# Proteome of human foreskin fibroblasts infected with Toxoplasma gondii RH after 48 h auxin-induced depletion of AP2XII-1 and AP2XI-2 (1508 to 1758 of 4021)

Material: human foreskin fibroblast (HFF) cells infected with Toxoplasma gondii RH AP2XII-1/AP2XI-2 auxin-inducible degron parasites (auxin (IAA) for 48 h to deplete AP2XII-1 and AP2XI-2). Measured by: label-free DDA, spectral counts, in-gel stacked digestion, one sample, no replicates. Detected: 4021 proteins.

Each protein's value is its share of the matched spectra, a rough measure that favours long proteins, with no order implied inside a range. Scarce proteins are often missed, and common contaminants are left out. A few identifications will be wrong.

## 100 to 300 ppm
• ABCC1 – Multidrug resistance-associated protein 1 from Homo sapiens
• ABCD3 – ATP-binding cassette sub-family D member 3 from Homo sapiens
• ACAA1 – 3-ketoacyl-CoA thiolase, peroxisomal from Homo sapiens
• ACAD9 – Complex I assembly factor ACAD9, mitochondrial from Homo sapiens
• ADH5 – Alcohol dehydrogenase class-3 from Homo sapiens
• AFG3L2 – Mitochondrial inner membrane m-AAA protease component AFG3L2 from Homo sapiens
• AGPS – Alkyldihydroxyacetonephosphate synthase, peroxisomal from Homo sapiens
• ALCAM – CD166 antigen from Homo sapiens
• ANO6 – Anoctamin-6 from Homo sapiens
• ANXA7 – Annexin A7 from Homo sapiens
• APEX1 – DNA repair nuclease/redox regulator APEX1 from Homo sapiens
• ARL6IP5 – PRA1 family protein 3 from Homo sapiens
• ATP1B3 – Sodium/potassium-transporting ATPase subunit beta-3 from Homo sapiens
• ATP6V1B2 – V-type proton ATPase subunit B, brain isoform from Homo sapiens
• BN1205_001400 – Uncharacterized protein from Toxoplasma gondii
• BN1205_002140 – Uncharacterized protein from Toxoplasma gondii
• BN1205_002170 – Cathepsin B from Toxoplasma gondii
• BN1205_002620 – 60s ribosomal protein L33-A, putative from Toxoplasma gondii
• BN1205_002930 – Methionine aminopeptidase from Toxoplasma gondii
• BN1205_003290 – Nucleoporin complex subunit 54 from Toxoplasma gondii
• BN1205_004990 – Glutathione reductase from Toxoplasma gondii
• BN1205_009140 – Rhoptry kinase family protein ROP26 (Incomplete catalytic triad) from Toxoplasma gondii
• BN1205_010740 – Splicing factor, putative from Toxoplasma gondii
• BN1205_010970 – Ubiquitin-conjugating enzyme domain-containing protein from Toxoplasma gondii
• BN1205_013130 – Sec16 Sec23-binding domain protein from Toxoplasma gondii
• BN1205_013670 – Glucose-6-phosphate 1-dehydrogenase from Toxoplasma gondii
• BN1205_014190 – Nodulation protein E from Toxoplasma gondii
• BN1205_016670 – Calmodulin from Toxoplasma gondii
• BN1205_018120 – Small nuclear ribonucleoprotein Sm D2 from Toxoplasma gondii
• BN1205_018125 – Poly [ADP-ribose] polymerase from Toxoplasma gondii
• BN1205_019270 – lipoate--protein ligase from Toxoplasma gondii
• BN1205_021690 – THUMP domain-containing protein from Toxoplasma gondii
• BN1205_021700 – DNA polymerase delta small subunit, putative from Toxoplasma gondii
• BN1205_022535 – AP2 domain transcription factor AP2VIII-2 from Toxoplasma gondii
• BN1205_023260 – WD domain, G-beta repeat-containing protein from Toxoplasma gondii
• BN1205_023830 – Ubiquitin-like modifier-activating enzyme 5 from Toxoplasma gondii
• BN1205_024030 – Alveolin domain containing intermediate filament IMC1 from Toxoplasma gondii
• BN1205_024040 – Alveolin domain containing intermediate filament IMC4 from Toxoplasma gondii
• BN1205_025150 – Putative vesicle-associated membrane protein from Toxoplasma gondii
• BN1205_025230 – Putative transmembrane protein from Toxoplasma gondii
• BN1205_026355 – Signal peptidase complex subunit 2 from Toxoplasma gondii
• BN1205_026480 – Rhoptry neck protein RON4 from Toxoplasma gondii
• BN1205_027590 – protein-serine/threonine phosphatase from Toxoplasma gondii
• BN1205_027880 – Uncharacterized protein from Toxoplasma gondii
• BN1205_031615 – Putative transmembrane protein from Toxoplasma gondii
• BN1205_032410 – pyruvate carboxylase from Toxoplasma gondii
• BN1205_032680 – Cleavage and polyadenylation specificity factor, putative from Toxoplasma gondii
• BN1205_033990 – SWI/SNF complex subunit SWI3 from Toxoplasma gondii
• BN1205_034540 – Putative Superkiller viralicidic activity 2 family 2 from Toxoplasma gondii
• BN1205_034950 – Plectin, putative from Toxoplasma gondii
• BN1205_035040 – Uncharacterized protein from Toxoplasma gondii
• BN1205_035220 – Activator 1 36 kDa, putative from Toxoplasma gondii
• BN1205_036560 – Myb family DNA-binding domain-containing protein from Toxoplasma gondii
• BN1205_036570 – Uncharacterized protein from Toxoplasma gondii
• BN1205_038560 – 1,4-alpha-glucan branching enzyme from Toxoplasma gondii
• BN1205_040910 – Uncharacterized protein from Toxoplasma gondii
• BN1205_041250 – RNA binding protein, putative from Toxoplasma gondii
• BN1205_042290 – SRS19B from Toxoplasma gondii
• BN1205_043765 – Uncharacterized protein from Toxoplasma gondii
• BN1205_044040 – Elongation of fatty acids protein from Toxoplasma gondii
• BN1205_044160 – Putative U5 snRNP-associated subunit from Toxoplasma gondii
• BN1205_045650 – N-acetyltransferase B complex (NatB) non catalytic subunit from Toxoplasma gondii
• BN1205_046040 – DnaJ domain-containing protein from Toxoplasma gondii
• BN1205_046390 – Exportin-1/Importin-beta-like domain-containing protein from Toxoplasma gondii
• BN1205_047710 – U3 small nucleolar ribonucleoprotein complex-associated protein, putative from Toxoplasma gondii
• BN1205_047785 – Protein phosphatase 2C, putative from Toxoplasma gondii
• BN1205_048030 – chorismate synthase from Toxoplasma gondii
• BN1205_049240 – Glycerol-3-phosphate dehydrogenase from Toxoplasma gondii
• BN1205_051670 – Mitochondrial association factor 1 from Toxoplasma gondii
• BN1205_051820 – CAAX prenyl protease from Toxoplasma gondii
• BN1205_054460 – DNA-directed RNA polymerase subunit beta from Toxoplasma gondii
• BN1205_056780 – U3 small nucleolar RNA-associated protein 6 protein from Toxoplasma gondii
• BN1205_057810 – 60S ribosomal protein L12, putative from Toxoplasma gondii
• BN1205_058800 – Protein kinase from Toxoplasma gondii
• BN1205_060220 – CRAL-TRIO domain-containing protein C3H8.02 from Toxoplasma gondii
• BN1205_061170 – Putative signal recognition particle domain protein from Toxoplasma gondii
• BN1205_062420 – U3 small nucleolar RNA-associated protein 18 from Toxoplasma gondii
• BN1205_063570 – Sjogren's syndrome/scleroderma autoantigen 1 (Autoantigen p27) protein from Toxoplasma gondii
• BN1205_063880 – Eukaryotic translation initiation factor 4E,putative from Toxoplasma gondii
• BN1205_064720 – AP2 domain transcription factor AP2X-4 from Toxoplasma gondii
• BN1205_065640 – SAG-related sequence protein SRS40D from Toxoplasma gondii
• BN1205_067577 – Sec23/Sec24 helical domain-containing protein from Toxoplasma gondii
• BN1205_067610 – TBC domain containing protein from Toxoplasma gondii
• BN1205_067990 – Small ribosomal subunit protein uS17 from Toxoplasma gondii
• BN1205_068710 – Putative vivax protein from Toxoplasma gondii
• BN1205_068880 – WD domain, G-beta repeat-containing protein from Toxoplasma gondii
• BN1205_071560 – Nucleolar complex-associated protein 3 N-terminal domain-containing protein from Toxoplasma gondii
• BN1205_071810 – NADH-cytochrome b5 reductase from Toxoplasma gondii
• BN1205_073260 – ARM repeats containing protein from Toxoplasma gondii
• BN1205_073410 – Kringle domain-containing protein from Toxoplasma gondii
• BN1205_073440 – Ribosomal RNA-processing protein 44 from Toxoplasma gondii
• BN1205_074530 – Protein kinase from Toxoplasma gondii
• BN1205_076130 – Chromodomain helicase DNA binding protein,putative from Toxoplasma gondii
• BN1205_076390 – Uncharacterized protein from Toxoplasma gondii
• BN1205_076500 – Actin like protein ALP2a from Toxoplasma gondii
• BN1205_079020 – TPR domain-containing protein from Toxoplasma gondii
• BN1205_080390 – Beta-adaptin-like protein, putative from Toxoplasma gondii
• BN1205_080980 – Acyl-CoA thioester hydrolase, putative from Toxoplasma gondii
• BN1205_082290 – NOL1/NOP2/sun family domain-containing protein from Toxoplasma gondii
• BN1205_083045 – TPR domain-containing protein from Toxoplasma gondii
• BN1205_083360 – Heat shock protein HSP29 from Toxoplasma gondii
• BN1205_086390 – Thioredoxin domain-containing protein from Toxoplasma gondii
• BN1205_090590 – RRM domain-containing protein from Toxoplasma gondii
• BN1205_091630 – Nuclear associated protein, putative from Toxoplasma gondii
• BN1205_091810 – Large ribosomal subunit protein eL22 from Toxoplasma gondii
• BN1205_093510 – Adaptin n terminal region domain-containing protein from Toxoplasma gondii
• BN1205_094020 – Microtubule-associated protein, putative from Toxoplasma gondii
• BN1205_094140 – Oligoribonuclease, putative from Toxoplasma gondii
• BN1205_094150 – Methyltransferase-like protein1 from Toxoplasma gondii
• BN1205_095600 – Apical cap protein 1 from Toxoplasma gondii
• BN1205_097130 – signal-recognition-particle GTPase from Toxoplasma gondii
• BN1205_101280 – FF domain protein from Toxoplasma gondii
• BN1205_101640 – IMC sub-compartment protein ISP3 from Toxoplasma gondii
• BN1205_101930 – Sas10 C-terminal domain-containing protein from Toxoplasma gondii
• BN1205_103080 – Uncharacterized protein from Toxoplasma gondii
• BN1205_103310 – Histone acetyltransferase GCN5, putative from Toxoplasma gondii
• BN1205_103720 – ATP-dependent RNA helicase from Toxoplasma gondii
• BN1205_103960 – Uncharacterized protein from Toxoplasma gondii
• BN1205_105540 – SPX domain-containing protein from Toxoplasma gondii
• BN1205_106270 – Serine/threonine specific protein phosphatase from Toxoplasma gondii
• BN1205_106640 – XPA binding protein 2 family protein from Toxoplasma gondii
• BN1205_107200 – Exoribonuclease, putative from Toxoplasma gondii
• BN1205_109110 – Putative transmembrane protein from Toxoplasma gondii
• BN1205_109320 – Rab 5 from Toxoplasma gondii
• CAST – Calpastatin from Homo sapiens
• CAVIN3 – Caveolae-associated protein 3 from Homo sapiens
• CNOT1 – CCR4-NOT transcription complex subunit 1 from Homo sapiens
• CORO1B – Coronin-1B from Homo sapiens
• CPOX – Oxygen-dependent coproporphyrinogen-III oxidase, mitochondrial from Homo sapiens
• CRYZ – Quinone oxidoreductase from Homo sapiens
• CSNK2A1 – Casein kinase II subunit alpha from Homo sapiens
• CSNK2A2 – Casein kinase II subunit alpha' from Homo sapiens
• CTNND1 – Catenin delta-1 from Homo sapiens
• CYP7B1 – Cytochrome P450 7B1 from Homo sapiens
• DBNL – Drebrin-like protein from Homo sapiens
• DNAJC3 – DnaJ homolog subfamily C member 3 from Homo sapiens
• DNM1L – Dynamin-1-like protein from Homo sapiens
• DSTN – Destrin from Homo sapiens
• ECH1 – Delta(3,5)-Delta(2,4)-dienoyl-CoA isomerase, mitochondrial from Homo sapiens
• EIF6 – Eukaryotic translation initiation factor 6 from Toxoplasma gondii
• ELAVL1 – ELAV-like protein 1 from Homo sapiens
• ESYT2 – Extended synaptotagmin-2 from Homo sapiens
• FARSA – Phenylalanine--tRNA ligase alpha subunit from Homo sapiens
• FARSB – Phenylalanine--tRNA ligase beta subunit from Homo sapiens
• FBLN1 – Fibulin-1 from Homo sapiens
• GDI1 – Rab GDP dissociation inhibitor alpha from Homo sapiens
• GNS – N-acetylglucosamine-6-sulfatase from Homo sapiens
• GOT1 – Aspartate aminotransferase, cytoplasmic from Homo sapiens
• GSTK1 – Glutathione S-transferase kappa 1 from Homo sapiens
• H2BC5 – Histone H2B type 1-D from Homo sapiens
• HEXA – Beta-hexosaminidase subunit alpha from Homo sapiens
• HLA-A – HLA class I histocompatibility antigen, A alpha chain from Homo sapiens
• HMGB1 – High mobility group protein B1 from Homo sapiens
• HNRNPAB – Heterogeneous nuclear ribonucleoprotein A/B from Homo sapiens
• HNRNPC – Heterogeneous nuclear ribonucleoproteins C1/C2 from Homo sapiens
• ICAM1 – Intercellular adhesion molecule 1 from Homo sapiens
• IFI16 – Gamma-interferon-inducible protein 16 from Homo sapiens
• INF2 – Inverted formin-2 from Homo sapiens
• ITGA1 – Integrin alpha-1 from Homo sapiens
• ITGA5 – Integrin alpha-5 from Homo sapiens
• ITPR3 – Inositol 1,4,5-trisphosphate-gated calcium channel ITPR3 from Homo sapiens
• KARS1 – Lysine--tRNA ligase from Homo sapiens
• KDELR1 – ER lumen protein-retaining receptor 1 from Homo sapiens
• KHSRP – Far upstream element-binding protein 2 from Homo sapiens
• KPNA4 – Importin subunit alpha-3 from Homo sapiens
• LIMA1 – LIM domain and actin-binding protein 1 from Homo sapiens
• LNPK – Endoplasmic reticulum junction formation protein lunapark from Homo sapiens
• LTA4H – Leukotriene A-4 hydrolase from Homo sapiens
• MCM3 – DNA replication licensing factor MCM3 from Homo sapiens
• MDH1 – Malate dehydrogenase, cytoplasmic from Homo sapiens
• ME2 – NAD-dependent malic enzyme, mitochondrial from Homo sapiens
• MFGE8 – Lactadherin from Homo sapiens
• MT-CO2 – Cytochrome c oxidase subunit 2 from Homo sapiens
• MTREX – Exosome RNA helicase MTR4 from Homo sapiens
• MYADM – Myeloid-associated differentiation marker from Homo sapiens
• NANS – N-acetylneuraminate-9-phosphate synthase from Homo sapiens
• NAP1L4 – Nucleosome assembly protein 1-like 4 from Homo sapiens
• NAPA – Alpha-soluble NSF attachment protein from Homo sapiens
• NDRG1 – Protein NDRG1 from Homo sapiens
• NDUFV1 – NADH dehydrogenase [ubiquinone] flavoprotein 1, mitochondrial from Homo sapiens
• NQO1 – NAD(P)H dehydrogenase [quinone] 1 from Homo sapiens
• NUCB1 – Nucleobindin-1 from Homo sapiens
• NUDT21 – Cleavage and polyadenylation specificity factor subunit 5 from Homo sapiens
• OXCT1 – Succinyl-CoA:3-ketoacid coenzyme A transferase 1, mitochondrial from Homo sapiens
• PABPC4 – Polyadenylate-binding protein 4 from Homo sapiens
• PAICS – Bifunctional phosphoribosylaminoimidazole carboxylase/phosphoribosylaminoimidazole succinocarboxamide synthetase from Homo sapiens
• PARVA – Alpha-parvin from Homo sapiens
• PDLIM1 – PDZ and LIM domain protein 1 from Homo sapiens
• PDLIM5 – PDZ and LIM domain protein 5 from Homo sapiens
• PDLIM7 – PDZ and LIM domain protein 7 from Homo sapiens
• PDS5A – Sister chromatid cohesion protein PDS5 homolog A from Homo sapiens
• PELP1 – Proline-, glutamic acid- and leucine-rich protein 1 from Homo sapiens
• PGM3 – Phosphoacetylglucosamine mutase from Homo sapiens
• PGRMC2 – Membrane-associated progesterone receptor component 2 from Homo sapiens
• PMPCA – Mitochondrial-processing peptidase subunit alpha from Homo sapiens
• POGLUT3 – Protein O-glucosyltransferase 3 from Homo sapiens
• PPP1CC – Serine/threonine-protein phosphatase PP1-gamma catalytic subunit from Homo sapiens
• PPP2CB – Serine/threonine-protein phosphatase 2A catalytic subunit beta isoform from Homo sapiens
• PRKCA – Protein kinase C alpha type from Homo sapiens
• PRPF19 – Pre-mRNA-processing factor 19 from Homo sapiens
• PSMA1 – Proteasome subunit alpha type-1 from Homo sapiens
• PSMA5 – Proteasome subunit alpha type-5 from Homo sapiens
• PSMB3 – Proteasome subunit beta type-3 from Homo sapiens
• PSMB4 – Proteasome subunit beta type-4 from Homo sapiens
• PSMC5 – 26S proteasome regulatory subunit 8 from Homo sapiens
• PSMD13 – 26S proteasome non-ATPase regulatory subunit 13 from Homo sapiens
• PSME1 – Proteasome activator complex subunit 1 from Homo sapiens
• PTPN1 – Tyrosine-protein phosphatase non-receptor type 1 from Homo sapiens
• RBBP4 – Histone-binding protein RBBP4 from Homo sapiens
• RIC8A – Chaperone Ric-8A from Homo sapiens
• RPL15 – Large ribosomal subunit protein eL15 from Homo sapiens
• RPLP2 – Large ribosomal subunit protein P2 from Homo sapiens
• SF3A1 – Splicing factor 3A subunit 1 from Homo sapiens
• SFXN1 – Sideroflexin-1 from Homo sapiens
• SLIT2 – Slit homolog 2 protein from Homo sapiens
• SRM – Spermidine synthase from Homo sapiens
• SRP68 – Signal recognition particle subunit SRP68 from Homo sapiens
• TECR – Very-long-chain enoyl-CoA reductase from Homo sapiens
• TGVEG_207005 – SAG-related sequence SRS48Q from Toxoplasma gondii
• TGVEG_209100 – PUB domain-containing protein from Toxoplasma gondii
• TGVEG_218940 – Uncharacterized protein from Toxoplasma gondii
• TGVEG_225550 – Phosphatidylserine decarboxylase proenzyme, mitochondrial from Toxoplasma gondii
• TGVEG_226320 – KHDC4/BBP-like KH-domain type I domain-containing protein from Toxoplasma gondii
• TGVEG_227390 – SET domain-containing protein from Toxoplasma gondii
• TGVEG_241170 – KH domain protein from Toxoplasma gondii
• TGVEG_244370 – TDC1 from Toxoplasma gondii
• TGVEG_249630 – Glutathione S-transferase, N-terminal domain-containing protein from Toxoplasma gondii
• TGVEG_254060 – SAG-related sequence SRS14A from Toxoplasma gondii
• TGVEG_263500 – Vacuolar protein sorting-associated protein 26 from Toxoplasma gondii
• TGVEG_264000 – Aldehyde dehydrogenase from Toxoplasma gondii
• TGVEG_264090 – Uncharacterized protein from Toxoplasma gondii
• TGVEG_264760 – Oxysterol-binding protein from Toxoplasma gondii
• TGVEG_267800 – Dynamin-related protein DRPA from Toxoplasma gondii
• TGVEG_275850 – Dense granule protein GRA12 from Toxoplasma gondii
• TGVEG_281630 – hydroxyacylglutathione hydrolase from Toxoplasma gondii
• TGVEG_285660 – DEAD/DEAH box helicase domain-containing protein from Toxoplasma gondii
• TGVEG_294010 – Threonylcarbamoyl-AMP synthase from Toxoplasma gondii
• TGVEG_301390 – Ribosome biogenesis protein BOP1 homolog from Toxoplasma gondii
• TGVEG_310950 – AP2 domain transcription factor AP2XI-3 from Toxoplasma gondii
• TGVEG_321560 – Zinc knuckle domain-containing protein from Toxoplasma gondii
• TM9SF3 – Transmembrane 9 superfamily member 3 from Homo sapiens
• TMEM214 – Transmembrane protein 214 from Homo sapiens
• TOP1 – DNA topoisomerase 1 from Homo sapiens
• TUBA1A – Tubulin alpha-1A chain from Homo sapiens
• UAP1 – UDP-N-acetylhexosamine pyrophosphorylase from Homo sapiens
• UPF1 – Regulator of nonsense transcripts 1 from Homo sapiens
• USP14 – Ubiquitin carboxyl-terminal hydrolase 14 from Homo sapiens
• USP5 – Ubiquitin carboxyl-terminal hydrolase 5 from Homo sapiens
• USP7 – Ubiquitin carboxyl-terminal hydrolase 7 from Homo sapiens
• VAPA – Vesicle-associated membrane protein-associated protein A from Homo sapiens
• ZMPSTE24 – CAAX prenyl protease 1 homolog from Homo sapiens